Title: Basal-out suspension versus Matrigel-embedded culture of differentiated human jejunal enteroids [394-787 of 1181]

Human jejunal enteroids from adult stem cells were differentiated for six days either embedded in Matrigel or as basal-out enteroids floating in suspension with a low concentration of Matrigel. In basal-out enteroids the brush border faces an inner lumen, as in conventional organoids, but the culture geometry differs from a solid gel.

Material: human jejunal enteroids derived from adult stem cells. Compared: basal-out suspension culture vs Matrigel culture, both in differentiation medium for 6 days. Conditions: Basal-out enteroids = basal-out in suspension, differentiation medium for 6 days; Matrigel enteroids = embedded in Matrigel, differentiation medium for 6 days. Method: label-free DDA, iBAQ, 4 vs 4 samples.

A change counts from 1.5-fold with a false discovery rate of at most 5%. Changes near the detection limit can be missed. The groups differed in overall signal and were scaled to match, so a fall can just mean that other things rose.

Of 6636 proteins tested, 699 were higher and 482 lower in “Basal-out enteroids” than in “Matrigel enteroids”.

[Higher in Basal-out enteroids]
CASP7: 5.1-fold, q=0.009; CDH17: 5.1-fold, q=0.002; APOL2: 5-fold, q=0.03; SLC4A7: 5-fold, q=0.01; DOCK8: 5-fold, q=0.04; OLFM4: 4.8-fold, q=0.002; ASS1: 4.8-fold, q=0.005; SLC25A20: 4.7-fold, q=0.002; DHRS11: 4.6-fold, q=0.002; SIRT2: 4.6-fold, q=0.02; SMPDL3A: 4.6-fold, q=0.02; HTATIP2: 4.6-fold, q=0.01; PLD1: 4.6-fold, q=0.004; TCN1: 4.6-fold, q=0.01; GSKIP: 4.5-fold, q=0.005; EI24: 4.5-fold, q=0.02; NAT1: 4.5-fold, q=0.02; PTK2B: 4.5-fold, q=0.03; RAVER2: 4.5-fold, q=0.02.
RIPK3: 4.5-fold, q=0.005; ACSM3: 4.5-fold, q=0.03; NUF2: 4.5-fold, q=0.008; AHCYL2: 4.5-fold, q=0.004; SDCBP: 4.4-fold, q=0.002; CRYM: 4.4-fold, q=0.03; IFITM3: 4.4-fold, q=0.02; SLC25A35: 4.4-fold, q=0.05; TRIM21: 4.4-fold, q=0.03; SELENBP1: 4.4-fold, q=0.001; HNF4A: 4.3-fold, q=0.009; UGT1A6: 4.3-fold, q=0.01; HELZ2: 4.3-fold, q=0.04; SULT1A3/SULT1A4: 4.3-fold, q=0.006; LIPA: 4.3-fold, q=0.02; IDNK: 4.3-fold, q=0.006; MGAT1: 4.2-fold, q=0.02; NT5C3A: 4.2-fold, q=0.01; GDF15: 4.2-fold, q=0.03.
ITM2B: 4.1-fold, q=0.003; ALDH1A1: 4.1-fold, q=0.0007; EPB41L5: 4.1-fold, q=0.01; ERCC2: 4.1-fold, q=0.009; COL17A1: 3.9-fold, q=0.03; GLUL: 3.9-fold, q=0.002; TKFC: 3.9-fold, q=0.002; B3GNT2: 3.9-fold, q=0.02; TSKU: 3.9-fold, q=0.03; DHRS3: 3.8-fold, q=0.005; MGLL: 3.8-fold, q=0.03; CRYL1: 3.8-fold, q=0.002; SLC44A4: 3.8-fold, q=0.03; AMACR: 3.8-fold, q=0.009; DPP4: 3.8-fold, q=0.003; PLEKHG6: 3.8-fold, q=0.03; MUC17: 3.8-fold, q=0.006; ASL: 3.8-fold, q=0.002; SEMA3B: 3.7-fold, q=0.03.
STOM: 3.7-fold, q=0.02; APOB: 3.7-fold, q=0.02; TMEM164: 3.7-fold, q=0.009; RBP2: 3.6-fold, q=0.02; CROT: 3.6-fold, q=0.009; C4orf33: 3.6-fold, q=0.02; ENDOG: 3.6-fold, q=0.003; ETFDH: 3.6-fold, q=0.009; PSENEN: 3.6-fold, q=0.002; ANGPTL4: 3.6-fold, q=0.03; PRR15: 3.5-fold, q=0.02; MFN2: 3.5-fold, q=0.007; ERAP2: 3.5-fold, q=0.005; PROM1: 3.5-fold, q=0.009; HLA-F: 3.5-fold, q=0.01; ANXA10: 3.5-fold, q=0.004; REEP6: 3.5-fold, q=0.005; FER1L6: 3.5-fold, q=0.04; NLRP6: 3.5-fold, q=0.03.
DGAT1: 3.5-fold, q=0.005; PRKCD: 3.4-fold, q=0.007; IFNGR1: 3.4-fold, q=0.02; LUZP1: 3.4-fold, q=0.006; BPNT1: 3.4-fold, q=0.002; CLN3: 3.4-fold, q=0.009; COX7C: 3.4-fold, q=0.006; GBA2: 3.4-fold, q=0.009; SMAD1: 3.4-fold, q=0.04; KIF16B: 3.4-fold, q=0.03; LGALS4: 3.4-fold, q=0.002; FAM234A: 3.4-fold, q=0.01; DQX1: 3.4-fold, q=0.02; PCK2: 3.3-fold, q=0.003; HARS2: 3.3-fold, q=0.05; ST6GALNAC1: 3.3-fold, q=0.03; CLIC6: 3.2-fold, q=0.02; ZBTB7B: 3.2-fold, q=0.005; TP53I3: 3.2-fold, q=0.01.
CPS1: 3.2-fold, q=0.03; SYK: 3.2-fold, q=0.02; SYNPO: 3.2-fold, q=0.05; CRACD: 3.2-fold, q=0.04; LRP10: 3.2-fold, q=0.007; NCSTN: 3.2-fold, q=0.005; ERAP1: 3.2-fold, q=0.007; LIMA1: 3.2-fold, q=0.001; SDHC: 3.2-fold, q=0.04; SNX3: 3.1-fold, q=0.005; TSPAN8: 3.1-fold, q=0.008; NPNT: 3.1-fold, q=0.02; SLC35A3: 3.1-fold, q=0.03; GALM: 3.1-fold, q=0.006; FAM3B: 3.1-fold, q=0.003; AGR2: 3-fold, q=0.002; CMAS: 3-fold, q=0.002; MICALL2: 3-fold, q=0.02; PDX1: 3-fold, q=0.03.
TDP2: 3-fold, q=0.02; EPB41L3: 3-fold, q=0.02; Gabarapl2: 3-fold, q=0.009; RP2: 3-fold, q=0.007; ACBD5: 3-fold, q=0.005; OPLAH: 3-fold, q=0.01; CBLC: 2.9-fold, q=0.005; ACADS: 2.9-fold, q=0.001; CHMP1A: 2.9-fold, q=0.01; ESRRA: 2.9-fold, q=0.02; AGR3: 2.9-fold, q=0.002; SFXN5: 2.9-fold, q=0.03; OSBPL7: 2.9-fold, q=0.04; UBA7: 2.9-fold, q=0.007; ABAT: 2.9-fold, q=0.005; YBX2: 2.9-fold, q=0.005; TMEM176B: 2.9-fold, q=0.02; ACOT2: 2.9-fold, q=0.008; CDKN1A: 2.9-fold, q=0.03.
Numbl: 2.8-fold, q=0.005; CBR1: 2.8-fold, q=0.006; QSOX1: 2.8-fold, q=0.004; NMI: 2.8-fold, q=0.03; Cpeb4: 2.8-fold, q=0.03; CNST: 2.8-fold, q=0.03; AKR7A3: 2.8-fold, q=0.006; LCN2: 2.8-fold, q=0.009; SH3PXD2B: 2.8-fold, q=0.04; SLC25A15: 2.8-fold, q=0.009; KLK11: 2.8-fold, q=0.008; GNA11: 2.8-fold, q=0.004; CMPK1: 2.8-fold, q=0.002; LRRC75A: 2.8-fold, q=0.03; NDRG2: 2.8-fold, q=0.005; PRR15L: 2.8-fold, q=0.01; MSI1: 2.8-fold, q=0.04; PLCB3: 2.7-fold, q=0.003; SERPINB6: 2.7-fold, q=0.001.
MON1A: 2.7-fold, q=0.01; MGAT4B: 2.7-fold, q=0.02; LGALS3BP: 2.7-fold, q=0.001; PSEN1: 2.7-fold, q=0.006; A1BG: 2.7-fold, q=0.04; CTSA: 2.7-fold, q=0.01; COX6C: 2.7-fold, q=0.005; Tomm40l: 2.7-fold, q=0.009; NUMB: 2.7-fold, q=0.007; MINDY1: 2.7-fold, q=0.01; SLC39A14: 2.7-fold, q=0.03; ATP1B1: 2.7-fold, q=0.001; CD68: 2.7-fold, q=0.01; TRPM4: 2.7-fold, q=0.003; CAPN5: 2.7-fold, q=0.01; SP100: 2.6-fold, q=0.04; HGD: 2.6-fold, q=0.003; EPS8L3: 2.6-fold, q=0.005; PLS1: 2.6-fold, q=0.002.
MCU: 2.6-fold, q=0.002; TRAM1: 2.6-fold, q=0.009; GGT6: 2.6-fold, q=0.05; PLIN2: 2.6-fold, q=0.03; TXNRD1: 2.6-fold, q=0.005; CCDC186: 2.6-fold, q=0.05; Tspan3: 2.6-fold, q=0.02; FAM177A1: 2.6-fold, q=0.009; CYB5A: 2.5-fold, q=0.03; HECTD1: 2.5-fold, q=0.02; ATP1A1: 2.5-fold, q=0.001; COX4I1: 2.5-fold, q=0.004; SLC27A4: 2.5-fold, q=0.01; PRXL2B: 2.5-fold, q=0.007; ABHD4: 2.5-fold, q=0.03; MICU1: 2.5-fold, q=0.02; IMPA1: 2.5-fold, q=0.003; ISOC2: 2.5-fold, q=0.02; ETHE1: 2.5-fold, q=0.001.
CLDN3: 2.5-fold, q=0.004; Ahcyl1: 2.5-fold, q=0.02; GOLM1: 2.5-fold, q=0.007; STXBP5: 2.5-fold, q=0.02; ENTR1: 2.5-fold, q=0.03; CLIC5: 2.5-fold, q=0.01; C2orf72: 2.5-fold, q=0.04.

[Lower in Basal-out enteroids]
HMBS: 2.7-fold, q=0.04; CCDC124: 2.7-fold, q=0.03; MYH10: 2.6-fold, q=0.02; UAP1L1: 2.6-fold, q=0.01; SMC4: 2.6-fold, q=0.03; ZNF511: 2.6-fold, q=0.04; CBX5: 2.6-fold, q=0.007; CBFB: 2.6-fold, q=0.02; PTPN1: 2.6-fold, q=0.01; HAUS5: 2.6-fold, q=0.04; AKT1: 2.6-fold, q=0.02; ARL3: 2.6-fold, q=0.03; AFG2B: 2.6-fold, q=0.04; LGALS1: 2.6-fold, q=0.02; MSH6: 2.6-fold, q=0.02; MAD2L1: 2.6-fold, q=0.03; PYCR3: 2.6-fold, q=0.02; PBXIP1: 2.5-fold, q=0.01; TTI1: 2.5-fold, q=0.03; NCAPG: 2.5-fold, q=0.05; SRR: 2.5-fold, q=0.01; Dr1: 2.5-fold, q=0.02; MSH2: 2.5-fold, q=0.03; IGSF8: 2.5-fold, q=0.04.
MED27: 2.5-fold, q=0.02; TSC22D1: 2.5-fold, q=0.01; MPG: 2.5-fold, q=0.02; EXOSC8: 2.5-fold, q=0.04; TSPAN14: 2.5-fold, q=0.04; TOMM34: 2.5-fold, q=0.003; UTRN: 2.5-fold, q=0.05; FADS2: 2.5-fold, q=0.03; COL18A1: 2.4-fold, q=0.005; DDB2: 2.4-fold, q=0.03; GTF3C1: 2.4-fold, q=0.03; HIP1: 2.4-fold, q=0.04; LPCAT2: 2.4-fold, q=0.02; IMPDH2: 2.4-fold, q=0.002; KIF11: 2.4-fold, q=0.03; BRD2: 2.4-fold, q=0.02; ALDH3A1: 2.4-fold, q=0.005; TMEM201: 2.4-fold, q=0.04; NASP: 2.4-fold, q=0.006; MAGI1: 2.4-fold, q=0.03; ARPIN: 2.4-fold, q=0.05; MCM4: 2.4-fold, q=0.02; GEMIN5: 2.4-fold, q=0.02; STX6: 2.4-fold, q=0.04.
CGGBP1: 2.4-fold, q=0.01; RABGAP1: 2.4-fold, q=0.01; ARHGEF1: 2.3-fold, q=0.005; IFT25: 2.3-fold, q=0.009; DCPS: 2.3-fold, q=0.04; GSDMA: 2.3-fold, q=0.006; PTPN12: 2.3-fold, q=0.03; PSAT1: 2.3-fold, q=0.01; H2bu2/H2bc26: 2.3-fold, q=0.02; ITPR2: 2.3-fold, q=0.03; FAM107B: 2.3-fold, q=0.04; CIAO1: 2.3-fold, q=0.02; PKP4: 2.3-fold, q=0.01; PPT1: 2.3-fold, q=0.02; STK10: 2.3-fold, q=0.03; HAT1: 2.3-fold, q=0.01; JMJD7: 2.3-fold, q=0.01; MCM6: 2.3-fold, q=0.01; SLC25A17: 2.3-fold, q=0.03; MAGED2: 2.3-fold, q=0.03; CTNNBIP1: 2.3-fold, q=0.01; PKN1: 2.2-fold, q=0.03; ASNS: 2.2-fold, q=0.03; UBAP2: 2.2-fold, q=0.05.
MCM7: 2.2-fold, q=0.008; PARP1: 2.2-fold, q=0.005; WRNIP1: 2.2-fold, q=0.03; ARHGAP8: 2.2-fold, q=0.008; SLC3A2: 2.2-fold, q=0.005; PLEK2: 2.2-fold, q=0.03; CPVL: 2.2-fold, q=0.008; NUBP1: 2.2-fold, q=0.01; GGCX: 2.2-fold, q=0.02; TBCB: 2.2-fold, q=0.03; SRBD1: 2.2-fold, q=0.04; CLIC4: 2.2-fold, q=0.004; ELP3: 2.1-fold, q=0.02; TMT1B: 2.1-fold, q=0.01; UGT8: 2.1-fold, q=0.01; CETN2: 2.1-fold, q=0.04; TELO2: 2.1-fold, q=0.03; NOB1: 2.1-fold, q=0.04; NOXO1: 2.1-fold, q=0.03; TBC1D5: 2.1-fold, q=0.03; MYOF: 2.1-fold, q=0.004; GINS3: 2.1-fold, q=0.05; TBC1D4: 2.1-fold, q=0.02; AFG2A: 2.1-fold, q=0.03.
PHGDH: 2.1-fold, q=0.002; FOCAD: 2.1-fold, q=0.03; TRMT112: 2.1-fold, q=0.03; PLA2G4A: 2.1-fold, q=0.03; RNF126: 2.1-fold, q=0.04; RRM1: 2.1-fold, q=0.03; RAB32: 2.1-fold, q=0.03; Prps1: 2.1-fold, q=0.005; APP: 2.1-fold, q=0.05; DNAAF5: 2.1-fold, q=0.005; NCKIPSD: 2.1-fold, q=0.01; CDK6: 2.1-fold, q=0.02; BAG2: 2.1-fold, q=0.009; PHC2: 2.1-fold, q=0.04; MCM5: 2.1-fold, q=0.03; YTHDF1: 2.1-fold, q=0.04; PPAT: 2-fold, q=0.005; MLXIPL: 2-fold, q=0.04; RFC1: 2-fold, q=0.04; PAPSS1: 2-fold, q=0.02; NAP1L1: 2-fold, q=0.005; MBNL2: 2-fold, q=0.03; KAT7: 2-fold, q=0.05; DDX50: 2-fold, q=0.03.
RFC2: 2-fold, q=0.04; EXOSC6: 2-fold, q=0.04; CNNM4: 2-fold, q=0.05; KLC1: 2-fold, q=0.03; HINT2: 2-fold, q=0.02; FECH: 2-fold, q=0.02; MCM2: 2-fold, q=0.01; PCM1: 2-fold, q=0.05; KDSR: 2-fold, q=0.01; RBPJ: 2-fold, q=0.05; GCHFR: 2-fold, q=0.03; MECR: 2-fold, q=0.03; RCN2: 2-fold, q=0.03; RMI2: 2-fold, q=0.05; UBQLN4: 2-fold, q=0.02; WFS1: 2-fold, q=0.02; CEBPZ: 2-fold, q=0.05; CFAP20: 2-fold, q=0.01; PSMB5: 2-fold, q=0.006; ARHGEF2: 1.9-fold, q=0.02; MCM3: 1.9-fold, q=0.01; POLD2: 1.9-fold, q=0.04; UNC119B: 1.9-fold, q=0.005; BLOC1S2: 1.9-fold, q=0.03.
BIN1: 1.9-fold, q=0.01; HSDL1: 1.9-fold, q=0.05; ENTPD2: 1.9-fold, q=0.03; SUMF2: 1.9-fold, q=0.005; PAAF1: 1.9-fold, q=0.03; HSP90AB4P: 1.9-fold, q=0.005; Ap3s2: 1.9-fold, q=0.04; SLC27A1: 1.9-fold, q=0.02; ANXA1: 1.9-fold, q=0.04; EPHA2: 1.9-fold, q=0.03; Hs2st1: 1.9-fold, q=0.04; CORO1C: 1.9-fold, q=0.01; NAA30: 1.9-fold, q=0.01; Msi2: 1.9-fold, q=0.01; YAP1: 1.9-fold, q=0.02; CHTF18: 1.9-fold, q=0.05; PFKM: 1.9-fold, q=0.03; PAFAH1B3: 1.9-fold, q=0.01; CCDC51: 1.9-fold, q=0.02; NUDT14: 1.9-fold, q=0.03; LRRC8A: 1.9-fold, q=0.05; LONP2: 1.9-fold, q=0.03; PDF: 1.9-fold, q=0.02; RASAL1: 1.8-fold, q=0.02.
UTP18: 1.8-fold, q=0.05; POGLUT3: 1.8-fold, q=0.04; PSPH: 1.8-fold, q=0.01; TBXAS1: 1.8-fold, q=0.01; DCXR: 1.8-fold, q=0.003; NRM: 1.8-fold, q=0.05; RTKN: 1.8-fold, q=0.03; ADAM9: 1.8-fold, q=0.04; ACTR5: 1.8-fold, q=0.05; FAM8A1: 1.8-fold, q=0.02; OSBPL3: 1.8-fold, q=0.05; SLC7A1: 1.8-fold, q=0.04; QSOX2: 1.8-fold, q=0.04; SSRP1: 1.8-fold, q=0.01; MRI1: 1.8-fold, q=0.02; ASF1B: 1.8-fold, q=0.01; STT3A: 1.8-fold, q=0.003; BYSL: 1.8-fold, q=0.03; DAG1: 1.8-fold, q=0.04; GNG5: 1.8-fold, q=0.009; PRNP: 1.8-fold, q=0.03; FDFT1: 1.8-fold, q=0.04; CSTF3: 1.8-fold, q=0.02; PEX6: 1.8-fold, q=0.02.
CSNK1D: 1.8-fold, q=0.04; WDR36: 1.8-fold, q=0.02; MARS2: 1.8-fold, q=0.05; AGTRAP: 1.8-fold, q=0.008; M6PR: 1.8-fold, q=0.03.